**Positive-mode lipids in liver of 70-day-old male Sprague Dawley rats given vehicle as neonates**

These are lipids detected by reversed-phase LC-MS in positive ion mode in whole liver from adult male rats. The rats had received sesame oil, the vehicle control for a neonatal bisphenol A exposure, by mouth on postnatal days 1, 3 and 5. They were raised on a phytoestrogen-reduced chow and housed in polycarbonate-free cages.

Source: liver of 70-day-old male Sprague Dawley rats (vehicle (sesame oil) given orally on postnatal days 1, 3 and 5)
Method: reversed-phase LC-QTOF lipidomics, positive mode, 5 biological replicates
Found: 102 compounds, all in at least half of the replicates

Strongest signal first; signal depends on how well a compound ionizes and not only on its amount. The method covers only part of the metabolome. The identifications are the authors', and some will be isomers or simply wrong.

rank	name
1	LPC 18:0
2	LPC 16:0
3	TG 52:4
4	TG 56:8
5	TG 54:7
6	TG 56:7
7	TG 52:5
8	TG 52:3
9	TG 56:6
10	TG 54:3
11	PC 38:1
12	TG 50:2
13	TG 54:6
14	TG 50:3
15	TG 54:5
16	TG 56:9
17	TG 58:8
18	TG 56:4
19	TG 58:9
20	TG 52:1
21	TG 58:10
22	TG 54:2
23	TG 50:1
24	TG 60:12
25	TG 56:5
26	DG 34:3
27	PC 40:2
28	TG 54:8
29	TG 48:2
30	TG 60:11
31	TG 51:2
32	TG 54:1
33	TG 58:4
34	DG 32:1
35	TG 50:4
36	TG 52:6
37	TG 58:11
38	TG 56:2
39	TG 51:3
40	TG 53:4
41	PC 40:6
42	TG 53:3
43	PC 37:1
44	PC 40:10
45	TG 60:13
46	TG 53:7
47	TG 62:13
48	TG 48:1
49	TG 56:10
50	TG 53:2
51	PC 32:0
52	DG 36:1
53	PC 36:6
54	TG 51:1
55	TG 50:0
56	DG 34:0
57	DG 38:2
58	DG 35:2
59	DG 33:2
60	PC 42:2
61	TG 58:5
62	LPC 17:1
63	PC 35:2
64	TG 51:4
65	DG 35:3
66	TG 57:9
67	TG 53:1
68	TG 57:3
69	PC 36:0
70	TG 52:0
71	TG 60:7
72	PC 31:1
73	DG 38:1
74	TG 55:2
75	TG 46:1
76	TG 56:1
77	PC 42:3
78	TG 58:3
79	PC 44:4
80	DG 35:1
81	DG 40:3
82	TG 58:2
83	PC 36:2
84	DG 36:3
85	LPC 19:0
86	TG 60:6
87	DG 30:0
88	TG 55:3
89	PC 44:12
90	TG 60:4
91	LPC 23:0
92	DG 40:2
93	PC 40:8
94	PC 38:2
95	TG 53:5
96	TG 55:1
97	PC 42:9
98	TG 56:3
99	TG 42:0
100	TG 49:2
101	TG 49:1
102	TG 52:2

Positive mode favours neutral and choline-containing lipids, so triglycerides, diglycerides, phosphatidylcholines and lysophosphatidylcholines make up this list. Triglycerides with 50 to 58 carbons dominate, consistent with hepatic lipid storage. LPC 18:0 and LPC 16:0 rank highest among the endogenous species. Lipids are given as summed compositions, and several acyl-chain assignments are tentative.